## Metabolites in bone marrow cells of wild-type FVB mice, negative-ion LC-MS

Total bone marrow was flushed from 12-week-old male wild-type FVB mice given daily intraperitoneal PBS for 14 days. These were the vehicle controls in a metformin study. Methanol extracts of the cells were analysed by untargeted reversed-phase LC-MS in negative ion mode, which favours acidic compounds such as organic acids and nucleotides.

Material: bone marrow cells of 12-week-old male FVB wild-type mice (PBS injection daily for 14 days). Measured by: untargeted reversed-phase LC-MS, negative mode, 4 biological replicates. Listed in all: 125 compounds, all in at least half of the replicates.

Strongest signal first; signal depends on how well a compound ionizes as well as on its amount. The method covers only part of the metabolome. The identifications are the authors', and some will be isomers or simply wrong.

rank,molecule
1,Taurine
2,Malic acid
3,Citric acid
4,Aminobutyric acid
5,Glutathione
6,Threonine
7,Threonic acid
8,Erythrulose
9,Aspartic acid
10,Glutamic acid
11,Isoleucine
12,Fumaric acid
13,Ketoleucine
14,Butyric acid
15,Lactic acid
16,Uridine
17,Myristic acid
18,Hydroxyisobutyric acid
19,N-Acetylaspartic acid
20,Phosphoethanolamine
21,Pentadecanoic acid
22,Pyruvic acid
23,Xanthine
24,2-Oxoisovaleric acid
25,Arachidonic acid
26,Pyrroline hydroxycarboxylic acid
27,AMP
28,Inosine
29,Alanine
30,Sarcosine
31,IMP
32,Valine
33,Oxalic acid
34,Phenylalanine
35,Hypoxanthine
36,Proline
37,Histidine
38,N-Formylmethionine
39,3-Methylpyruvic acid
40,Serine
41,Adenine
42,Tyrosine
43,Succinic semialdehyde
44,Glucose 6-phosphate
45,5-Aminolevulinic acid
46,3-Hydroxyproline
47,Hydroxyhydroquinone
48,Uric acid
49,Glucose
50,Arginine
51,Maleamic acid
52,Thymidine
53,Lauric acid
54,Uracil
55,N-Acetylcadaverine
56,Methionine
57,Homocysteinesulfinic acid
58,Gulonic acid
59,2-Oxoglutaric acid
60,Pyridoxal
61,Lysine
62,Asparagine
63,CMP
64,Thymine
65,Ribose 5-phosphate
66,Cytidine
67,Glycolic acid
68,Glutathione disulfide
69,5-Aminoimidazole-4-carboxamide
70,Glyceraldehyde 3-phosphate
71,Aconitic acid
72,Creatine
73,2-(alpha-D-Mannosyl)-3-phosphoglyceric acid
74,Dihydrouracil
75,Pyrrole-2-carboxylic acid
76,N-Acetylglucosamine
77,Glutaric acid
78,Adenosine
79,ADMA
80,ADP
81,UMP
82,Proline betaine
83,Ornithine
84,Cysteine
85,Cinnamic acid
86,Glutamine
87,Phosphonopyruvic acid
88,2-Oxoglutaramic acid
89,Pantothenic acid
90,Glyceric acid 3-phosphate
91,Hydroxypyruvic acid
92,Tryptophan
93,Mannitol
94,Aspartic acid 4-semialdehyde
95,Hypotaurine
96,Homocysteic acid
97,Glycerol 2-phosphate
98,Ascorbic acid
99,Hydantoin-5-propionic acid
100,PG
101,N-Carbamoylputrescine
102,Glyceric acid
103,Cytosine
104,Citrulline
105,Fucose
106,4-Hydroxypyridine
107,Pipecolic acid
108,Sedoheptulose 7-phosphate
109,Indole-3-acetic acid
110,Ribose
111,Guanosine
112,Coumaric acid
113,Oxaloacetic acid
114,Tartaric acid
115,Guanidoacetic acid
116,Hydroxyglutamic acid
117,Creatinine
118,Nicotinuric acid
119,Glucuronic acid
120,CAR 3:0
121,Taurocyamine
122,Erythrose 4-phosphate
123,Histidinol
124,Glycerol
125,Sucrose

Taurine dominates the list. Citric-acid-cycle intermediates (malate, citrate, fumarate) and glycolytic end products (lactate, pyruvate) rank high, consistent with active energy metabolism in blood-forming cells. Glutathione and free amino acids such as threonine, aspartate and glutamate are also prominent.